LOC100820115 (EGF-like domain-containing protein), Glycine max

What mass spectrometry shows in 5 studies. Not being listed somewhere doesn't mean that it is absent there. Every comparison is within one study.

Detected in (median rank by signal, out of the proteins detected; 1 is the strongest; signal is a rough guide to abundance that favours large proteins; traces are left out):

• tempeh (microbial community with Glycine max) [rank 700 of 1100 (1 study)]
• alternative protein food [rank 1900 of 4300 (1 study)]
• root [rank 2600 of 5500 (1 study)]
• seed [rank 2200 of 3500 (1 study)]
• leaf [rank 5000 of 7200 (1 study)]